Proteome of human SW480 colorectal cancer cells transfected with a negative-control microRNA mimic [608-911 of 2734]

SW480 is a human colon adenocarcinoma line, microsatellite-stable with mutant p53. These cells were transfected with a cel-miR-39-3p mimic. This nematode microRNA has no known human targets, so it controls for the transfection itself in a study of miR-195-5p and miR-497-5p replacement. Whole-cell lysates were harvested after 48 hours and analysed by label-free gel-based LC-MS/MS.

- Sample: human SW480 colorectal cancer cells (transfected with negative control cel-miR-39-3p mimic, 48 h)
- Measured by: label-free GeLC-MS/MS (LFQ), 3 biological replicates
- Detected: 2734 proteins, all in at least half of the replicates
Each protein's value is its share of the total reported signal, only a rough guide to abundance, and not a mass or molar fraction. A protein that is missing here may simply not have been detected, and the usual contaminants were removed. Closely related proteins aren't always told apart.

Rank	Gene	Share (ppm)
608	CKAP5	250
609	SNRPA1	250
610	ERH	250
611	OXR1	250
612	UBA2	250
613	PRPF6	250
614	AP2B1	250
615	GSS	250
616	BTF3	250
617	RAB11B/RAB11A	250
618	DCTN2	250
619	TMX1	250
620	SERPINB1	250
621	CPNE1	250
622	RANGAP1	240
623	HNRNPUL2	240
624	OAT	240
625	U2SURP	240
626	ACAA2	240
627	OTUB1	240
628	ACTR2	240
629	ESD	240
630	CAST	240
631	DDX6	240
632	LARS1	240
633	VAPA	240
634	RPS15	240
635	CAPN2	240
636	SMC1A	240
637	SARNP	240
638	PSMB6	240
639	EIF3H	240
640	PSMB2	240
641	RTN4	230
642	SNRPB/SNRPN	230
643	TXNDC17	230
644	CCAR2	230
645	BZW1	230
646	NEDD4	230
647	TBCA	230
648	EWSR1	230
649	CKAP4	230
650	PTMA	230
651	TUBA1C	230
652	ATP6V1B2/ATP6V1B1	230
653	IQGAP2	230
654	PGRMC1	230
655	PYGB	230
656	NAT10	230
657	SRRT	230
658	RBM25	230
659	SRSF2	220
660	CAPNS1	220
661	SEPTIN7/SEPTIN14	220
662	SLC25A13	220
663	RPN2	220
664	DEK	220
665	CTSZ	220
666	PRDX4	220
667	RNF213	220
668	USO1	220
669	MANF	220
670	NUDT21	220
671	ANP32B	220
672	CALU	220
673	CTPS1	220
674	LRRC47	220
675	PLS3	220
676	SCRN1	220
677	EIF2A	220
678	IDE	220
679	PSME3	220
680	RRM1	220
681	SF3A3	220
682	PFKM	220
683	NHERF1	220
684	MAP4	220
685	ERP29	220
686	MRTO4	220
687	DIAPH1	220
688	UBR4	210
689	PPP2CA	210
690	PYCR1	210
691	SF1	210
692	PSPC1	210
693	SLC25A6	210
694	IGF2BP1	210
695	PPID	210
696	APRT	210
697	SRP72	210
698	GEMIN5	210
699	DNAJB1	210
700	ATXN2L	210
701	SH3KBP1	210
702	ANXA4	210
703	SUMO2/SUMO4	210
704	PSMC3	210
705	VPS35	210
706	PGAM5	210
707	CUL1	210
708	TMED10	210
709	CDC37	210
710	SEPTIN11	210
711	SAE1	200
712	DNMT1	200
713	HSD17B4	200
714	SMC4	200
715	PUF60	200
716	NUDT5	200
717	LIMS1/LIMS3/LIMS4/…	200
718	ZYX	200
719	MYL12A/MYL12B/MYL9	200
720	PCMT1	200
721	PDLIM5	200
722	SLC16A1	200
723	PSMA2	200
724	SRI	200
725	MYG1	200
726	DDX18	190
727	DYNLL1	190
728	NANS	190
729	AK4	190
730	SAMHD1	190
731	PPP1R2/PPP1R2B	190
732	CSTB	190
733	ACIN1	190
734	ALDH1A3	190
735	SRM	190
736	GNAI2	190
737	ABCF2	190
738	CDC5L	190
739	SMC3	190
740	APEH	190
741	PAFAH1B1	190
742	PCK2/PCK1	190
743	RPL22	190
744	ASNS	190
745	RECQL	190
746	TPD52L2	190
747	FDPS	190
748	TRIM25	190
749	VAPB	190
750	GLO1	190
751	TES	190
752	S100A6	190
753	MTDH	190
754	TUBA1A/TUBA3E	190
755	PKP3	180
756	CLTA	180
757	ERO1A/ERO1B	180
758	EDF1	180
759	CDC42	180
760	EMD	180
761	DNAJC7	180
762	SFXN1	180
763	DDX24	180
764	DAZAP1	180
765	BAG6	180
766	ITGB4	180
767	RRP1B	180
768	FH	180
769	RDX	180
770	MAP2K2	180
771	FAU	180
772	EPCAM	180
773	TWF1	180
774	SDHA	180
775	ILK	180
776	LYAR	180
777	COX5B	180
778	HNRNPUL1	180
779	TCERG1/TCERG1L	180
780	GNPDA1/GNPDA2	180
781	HSD17B12	180
782	DDX27	180
783	PDHB	170
784	ETFA	170
785	RBM39/RBM23	170
786	RPS23	170
787	DYNC1I2	170
788	ALDH7A1	170
789	GNB1/GNB3	170
790	PDCD11	170
791	JUP	170
792	MTCH2	170
793	ACOT7	170
794	MAT2B	170
795	UBE2V2	170
796	TPP2	170
797	FAM50A/FAM50B	170
798	RAB5C	170
799	CTTN	170
800	ATP5PD	170
801	CDV3	170
802	DRG1	170
803	VAT1	170
804	BLVRA	170
805	MTA2	160
806	NAPG	160
807	BRIX1	160
808	ACAT2	160
809	TBRG4	160
810	RRM2	160
811	ACSL4	160
812	HDAC2	160
813	IPO4	160
814	DSTN	160
815	MYOF	160
816	TRIM29	160
817	SART1	160
818	USP7	160
819	HMGB3	160
820	ITGB1	160
821	PSMD8	160
822	SNRPD3	160
823	LETM1	160
824	UBE2M	160
825	PAFAH1B3	160
826	WDR43	160
827	ATP5PO	160
828	ADSL	160
829	TSN	160
830	GNB2/GNB4	160
831	ACTR1A	160
832	ROCK2	160
833	GTPBP4	160
834	MOGS	160
835	SNX2	160
836	AGPS	160
837	TCEA1/TCEA2	160
838	EIF3J	160
839	MTREX	160
840	UBA6	150
841	ENO2/ENO3	150
842	CAT	150
843	CCDC47	150
844	AKR1A1	150
845	SNRPA	150
846	G3BP2	150
847	DDX42	150
848	GSR	150
849	RPS28	150
850	PDLIM4	150
851	NUP93	150
852	TARDBP	150
853	PPP1CB	150
854	NES	150
855	U2AF1/U2AF1L4	150
856	MSH2	150
857	SNX3	150
858	ECPAS	150
859	UBAP2L	150
860	SAR1A	150
861	ARG2	150
862	ANXA11	150
863	CUL4B	150
864	RAB10	150
865	RPL18A	150
866	NAA10/NAA11	150
867	CTNND1	150
868	ALDOC	150
869	ZC3H15	150
870	SERPINB6	150
871	DCTN1	150
872	ADH5	150
873	ZNF207	150
874	ERP44	150
875	RPS21	150
876	AIP	150
877	MAPK1	150
878	RRP12	150
879	SRP68	140
880	NCAPD2/FKBP4	140
881	CNPY2	140
882	CNDP2	140
883	ACO2	140
884	DKK4	140
885	PGLS	140
886	SNU13	140
887	HNRNPDL	140
888	ASS1	140
889	PSMB4	140
890	PRF1	140
891	JPT1	140
892	H1-0	140
893	ELAC2	140
894	PDCD5	140
895	DNM2/DNM1/DNM3	140
896	IARS2	140
897	SLIRP	140
898	ATP5F1C	140
899	ACOT1/ACOT2	140
900	UTP14A/UTP14C	140
901	TJP2	140
902	UBE2L3	140
903	SRPRB	140
904	NLRP2	140
905	YBX3	140
906	RAE1	140
907	COTL1	140
908	NARS1	140
909	EPB41L2/EPB41L3	140
910	DBNL	140
911	AFG3L2/ANK2	140